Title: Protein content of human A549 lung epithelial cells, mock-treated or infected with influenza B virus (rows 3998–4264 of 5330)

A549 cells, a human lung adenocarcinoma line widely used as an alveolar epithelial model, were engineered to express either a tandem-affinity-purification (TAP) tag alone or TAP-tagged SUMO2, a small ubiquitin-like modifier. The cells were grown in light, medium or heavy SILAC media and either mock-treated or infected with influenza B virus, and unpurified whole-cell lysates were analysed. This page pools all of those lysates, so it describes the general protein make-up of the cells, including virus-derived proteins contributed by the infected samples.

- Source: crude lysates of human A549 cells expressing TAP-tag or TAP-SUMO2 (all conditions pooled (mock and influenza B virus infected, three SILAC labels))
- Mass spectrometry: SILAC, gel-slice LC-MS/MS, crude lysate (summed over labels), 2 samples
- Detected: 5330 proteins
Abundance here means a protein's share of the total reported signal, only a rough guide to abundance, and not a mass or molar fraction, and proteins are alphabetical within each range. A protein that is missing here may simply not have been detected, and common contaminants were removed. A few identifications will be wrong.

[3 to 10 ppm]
gene	protein_name
ABI2	Abl interactor 2
ABL2	Tyrosine-protein kinase ABL2
ABT1	Activator of basal transcription 1
ACSF3	Malonate--CoA ligase ACSF3, mitochondrial
ADO	2-aminoethanethiol dioxygenase
AGPAT1	1-acyl-sn-glycerol-3-phosphate acyltransferase alpha
AGPAT2	1-acyl-sn-glycerol-3-phosphate acyltransferase beta
ANK1	Ankyrin-1
ANKRD36/ANKRD36B/ANKRD36C	Ankyrin repeat domain-containing protein 36A
AP1S3	AP-1 complex subunit sigma-3
APOOL	MICOS complex subunit MIC27
ARAP1	Arf-GAP with Rho-GAP domain, ANK repeat and PH domain-containing protein 1
ARPP19	cAMP-regulated phosphoprotein 19
ARV1	Protein ARV1
ASF1A	Histone chaperone ASF1A
ATG2A	Autophagy-related protein 2 homolog A
ATP2B4	Plasma membrane calcium-transporting ATPase 4
ATRIP	ATR-interacting protein
AUH	Methylglutaconyl-CoA hydratase, mitochondrial
AURKB	Aurora kinase B
B4GALT4	Beta-1,4-galactosyltransferase 4
BCL10	B-cell lymphoma/leukemia 10
BORCS5	BLOC-1-related complex subunit 5
CAMLG	Guided entry of tail-anchored proteins factor CAMLG
CARD19	Caspase recruitment domain-containing protein 19
CASKIN2	Caskin-2
CBR4	3-oxoacyl-[acyl-carrier-protein] reductase
CD38	ADP-ribosyl cyclase/cyclic ADP-ribose hydrolase 1
CDC20	Cell division cycle protein 20 homolog
CDKN1A	Cyclin-dependent kinase inhibitor 1
CEP97	Centrosomal protein of 97 kDa
CHCHD6	MICOS complex subunit MIC25
CHD9	Chromodomain-helicase-DNA-binding protein 9
CIC	Protein capicua homolog
COQ3	Ubiquinone biosynthesis O-methyltransferase, mitochondrial
COQ8B	Atypical kinase COQ8B, mitochondrial
CWC27	Spliceosome-associated protein CWC27 homolog
DAPK3	Death-associated protein kinase 3
DBR1	Lariat debranching enzyme
DCAF7	DDB1- and CUL4-associated factor 7
DDX31	ATP-dependent DNA helicase DDX31
DDX55	ATP-dependent RNA helicase DDX55
DDX60L	Probable ATP-dependent RNA helicase DDX60-like
DESI1	Desumoylating isopeptidase 1
DHRS11	Dehydrogenase/reductase SDR family member 11
DNLZ	DNL-type zinc finger protein
DPH1	2-(3-amino-3-carboxypropyl)histidine synthase subunit 1
DPH6	Diphthine--ammonia ligase
DPP7	Dipeptidyl peptidase 2
EMC9	ER membrane protein complex subunit 9
EML2	Echinoderm microtubule-associated protein-like 2
EPM2AIP1	EPM2A-interacting protein 1
ERBB2	Receptor tyrosine-protein kinase erbB-2
ERCC3	General transcription and DNA repair factor IIH helicase/translocase subunit XPB
EXOC3	Exocyst complex component 3
FAIM	Fas apoptotic inhibitory molecule 1
FAM177A1	Protein FAM177A1
FAU	Ubiquitin-like FUBI-ribosomal protein eS30 fusion protein
FBXO17	F-box only protein 17
FBXO30	F-box only protein 30
FBXO7	F-box only protein 7
FOXK2	Forkhead box protein K2
FYTTD1	UAP56-interacting factor
G6PC3	Glucose-6-phosphatase 3
GALK2	N-acetylgalactosamine kinase
GALNT1	Polypeptide N-acetylgalactosaminyltransferase 1
GTF2B	Transcription initiation factor IIB
GTF2E1	General transcription factor IIE subunit 1
GTPBP1	GTP-binding protein 1
HACL1	2-hydroxyacyl-CoA lyase 1
HAUS8	HAUS augmin-like complex subunit 8
HMG20A	High mobility group protein 20A
HMGXB3	HMG domain-containing protein 3
HTRA1	Serine protease HTRA1
HUS1	Checkpoint protein HUS1
ICMT	Protein-S-isoprenylcysteine O-methyltransferase
IL6ST	Interleukin-6 receptor subunit beta
INCENP	Inner centromere protein
INTS11	Integrator complex subunit 11
IRF2BPL	Probable E3 ubiquitin-protein ligase IRF2BPL
JAGN1	Protein jagunal homolog 1
JCAD	Junctional cadherin 5-associated protein
KIF18B	Kinesin-like protein KIF18B
KIF20B	Kinesin-like protein KIF20B
KIF3C	Kinesin-like protein KIF3C
KLC4	Kinesin light chain 4
KMT2D	Histone-lysine N-methyltransferase 2D
LLPH	Protein LLP homolog
LRRC14	Leucine-rich repeat-containing protein 14
MED18	Mediator of RNA polymerase II transcription subunit 18
MED20	Mediator of RNA polymerase II transcription subunit 20
MED27	Mediator of RNA polymerase II transcription subunit 27
METTL2A	tRNA N(3)-cytidine methyltransferase METTL2A
MICU1	Calcium uptake protein 1, mitochondrial
MIS12	Protein MIS12 homolog
MLKL	Mixed lineage kinase domain-like protein
MLST8	Target of rapamycin complex subunit LST8
MNAT1	CDK-activating kinase assembly factor MAT1
MOB2	MOB kinase activator 2
MTX3	Metaxin-3
MYL6B	Myosin light chain 6B
MYRF	Myelin regulatory factor
NARS2	Asparaginyl-tRNA synthetase
NAV1	Neuron navigator 1
NDEL1	Nuclear distribution protein nudE-like 1
NKIRAS2	NF-kappa-B inhibitor-interacting Ras-like protein 2
NT5DC3	5'-nucleotidase domain-containing protein 3
NTHL1	Endonuclease III-like protein 1
ORC3	Origin recognition complex subunit 3
PAXBP1	PAX3- and PAX7-binding protein 1
PBXIP1	Pre-B-cell leukemia transcription factor-interacting protein 1
PECR	Peroxisomal trans-2-enoyl-CoA reductase
PHKG2	Phosphorylase b kinase gamma catalytic chain, liver/testis isoform
PHYH	Phytanoyl-CoA dioxygenase, peroxisomal
PIAS4	E3 SUMO-protein ligase PIAS4
PIGO	GPI ethanolamine phosphate transferase 3, catalytic subunit
PIP4P1	Type 1 phosphatidylinositol 4,5-bisphosphate 4-phosphatase
PLD2	Phospholipase D2
PLEKHA6	Pleckstrin homology domain-containing family A member 6
PON3	Serum paraoxonase/lactonase 3
PPP1R21	Protein phosphatase 1 regulatory subunit 21
PRPF39	Pre-mRNA-processing factor 39
PRRC2B	Protein PRRC2B
PTPRA	Receptor-type tyrosine-protein phosphatase alpha
Q6ZSR9	Uncharacterized protein FLJ45252
RABEP2	Rab GTPase-binding effector protein 2
RABIF	Guanine nucleotide exchange factor MSS4
RASAL2	Ras GTPase-activating protein nGAP
RBBP8	DNA endonuclease RBBP8
RBFOX2	RNA binding protein fox-1 homolog 2
RBM24	RNA-binding protein 24
RBM6	RNA-binding protein 6
REPS1	RalBP1-associated Eps domain-containing protein 1
RNASEH1	Ribonuclease H1
RNF113A	E3 ubiquitin-protein ligase RNF113A
RNF5	E3 ubiquitin-protein ligase RNF5
RPF1	Ribosome production factor 1
RPP25	Ribonuclease P protein subunit p25
RPS6KA4	Ribosomal protein S6 kinase alpha-4
RPS6KB1	Ribosomal protein S6 kinase beta-1
SCFD2	Sec1 family domain-containing protein 2
SDF2	Stromal cell-derived factor 2
SELENOS	Selenoprotein S
SENP8	Sentrin-specific protease 8
SF3B6	Splicing factor 3B subunit 6
SGF29	SAGA-associated factor 29
SHPRH	E3 ubiquitin-protein ligase SHPRH
SIRT1	NAD-dependent protein deacetylase sirtuin-1
SLC27A4	Long-chain fatty acid transport protein 4
SLC35A2	UDP-galactose translocator
SLC35F2	Solute carrier family 35 member F2
SLC66A3	Solute carrier family 66 member 3
SMAD4	Mothers against decapentaplegic homolog 4
SMARCD1	SWI/SNF-related matrix-associated actin-dependent regulator of chromatin subfamily D member 1
SNRNP27	U4/U6.U5 small nuclear ribonucleoprotein 27 kDa protein
SNX9	Sorting nexin-9
SP1	Transcription factor Sp1
SP100	Nuclear autoantigen Sp-100
SP3	Transcription factor Sp3
SPDL1	Protein Spindly
SPOUT1	28S rRNA (uridine-N(3))-methyltransferase
SPRYD7	SPRY domain-containing protein 7
SURF6	Surfeit locus protein 6
TACC3	Transforming acidic coiled-coil-containing protein 3
TAF4	Transcription initiation factor TFIID subunit 4
TANC2	Protein TANC2
TANGO6	Transport and Golgi organization protein 6 homolog
TAOK2	Serine/threonine-protein kinase TAO2
TERF2IP	Telomeric repeat-binding factor 2-interacting protein 1
TFIP11	Tuftelin-interacting protein 11
THBD	Thrombomodulin
THBS1	Thrombospondin-1
TIMM21	Mitochondrial import inner membrane translocase subunit Tim21
TMEM19	Transmembrane protein 19
TMEM65	Transmembrane protein 65
TNC	Tenascin
TOR1B	Torsin-1B
TPPP	Tubulin polymerization-promoting protein
TRAFD1	TRAF-type zinc finger domain-containing protein 1
TRIOBP	TRIO and F-actin-binding protein
TRUB2	Pseudouridylate synthase TRUB2, mitochondrial
TSR3	18S rRNA aminocarboxypropyltransferase
TUSC3	Dolichyl-diphosphooligosaccharide--protein glycosyltransferase subunit TUSC3
UBAC2	Ubiquitin-associated domain-containing protein 2
UBE2Q1	Ubiquitin-conjugating enzyme E2 Q1
UGT1A8/UGT1A7/UGT1A9/…	UDP-glucuronosyltransferase 1A8
USP16	Ubiquitin carboxyl-terminal hydrolase 16
UTP25	U3 small nucleolar RNA-associated protein 25 homolog
VCAN	Versican core protein
VTI1A	Vesicle transport through interaction with t-SNAREs homolog 1A
WDFY1	WD repeat and FYVE domain-containing protein 1
WDR45B	WD repeat domain phosphoinositide-interacting protein 3
WDR46	WD repeat-containing protein 46
WTAP	Pre-mRNA-splicing regulator WTAP
XIAP	E3 ubiquitin-protein ligase XIAP
YIPF4	Protein YIPF4
YIPF5	Protein YIPF5
ZC3HC1	Zinc finger C3HC-type protein 1
ZFAND1	AN1-type zinc finger protein 1
ZMAT2	Zinc finger matrin-type protein 2
ZNF281	Zinc finger protein 281
ZNF329	Zinc finger protein 329
ZNF579	Zinc finger protein 579
ZNF592	Zinc finger protein 592
ZNF593	Zinc finger protein 593
ZNF777	Zinc finger protein 777

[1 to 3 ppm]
gene_name	protein_name
AP4S1	AP-4 complex subunit sigma-1
ATP2C1	Calcium-transporting ATPase type 2C member 1
ATP6AP1	V-type proton ATPase subunit S1
BAD	Bcl2-associated agonist of cell death
BAG1	BAG family molecular chaperone regulator 1
BLOC1S4	Biogenesis of lysosome-related organelles complex 1 subunit 4
CDKN2AIP	CDKN2A-interacting protein
CEP85	Centrosomal protein of 85 kDa
CFDP1	Craniofacial development protein 1
CLU	Clusterin
DCAF13	DDB1- and CUL4-associated factor 13
ELOA	Elongin-A
ETNK1	Ethanolamine kinase 1
FARP1	FERM, ARHGEF and pleckstrin domain-containing protein 1
FBXO21	F-box only protein 21
FIBP	Acidic fibroblast growth factor intracellular-binding protein
GCC1	GRIP and coiled-coil domain-containing protein 1
GOLM1	Golgi membrane protein 1
GOLPH3L	Golgi phosphoprotein 3-like
HNF1B	Hepatocyte nuclear factor 1-beta
HSD17B7	3-keto-steroid reductase/17-beta-hydroxysteroid dehydrogenase 7
IRF2BP1	Interferon regulatory factor 2-binding protein 1
KIAA1143	Uncharacterized protein KIAA1143
KIF15	Kinesin-like protein KIF15
KNSTRN	Small kinetochore-associated protein
LPIN1	Phosphatidate phosphatase LPIN1
MASTL	Serine/threonine-protein kinase greatwall
MECR	Enoyl-[acyl-carrier-protein] reductase, mitochondrial
MFSD3	Major facilitator superfamily domain-containing protein 3
NABP2/NABP1	SOSS complex subunit B1
NAF1	H/ACA ribonucleoprotein complex non-core subunit NAF1
NCOA7	Nuclear receptor coactivator 7
NEDD4L	E3 ubiquitin-protein ligase NEDD4-like
NHS	Actin remodeling regulator NHS
OSBPL3	Oxysterol-binding protein-related protein 3
PDXP	Chronophin
PEX1	Peroxisomal ATPase PEX1
PHKA2	Phosphorylase b kinase regulatory subunit alpha, liver isoform
PIN4	Peptidyl-prolyl cis-trans isomerase NIMA-interacting 4
PLXNA1	Plexin-A1
PNMA2	Paraneoplastic antigen Ma2
POLR3B	DNA-directed RNA polymerase III subunit RPC2
RAB24	Ras-related protein Rab-24
REEP6	Receptor expression-enhancing protein 6
RIOX1	Ribosomal oxygenase 1
SETD2	Histone-lysine N-methyltransferase SETD2
SIRT5	NAD-dependent protein deacylase sirtuin-5, mitochondrial
SLC16A2	Monocarboxylate transporter 8
SLC52A2/SLC52A1	Solute carrier family 52, riboflavin transporter, member 2
SZRD1	SUZ RNA-binding domain-containing
TAF2	Transcription initiation factor TFIID subunit 2
TAF9/TAF9B	Transcription initiation factor TFIID subunit 9
TAPBP	Tapasin
TJP2	Tight junction protein 2
TMEM106B	Transmembrane protein 106B
TMEM147	BOS complex subunit TMEM147
UBP1	Upstream-binding protein 1
VPS36	Vacuolar protein-sorting-associated protein 36
VPS50	Syndetin
VPS52	Vacuolar protein sorting-associated protein 52 homolog
WDR48	WD repeat-containing protein 48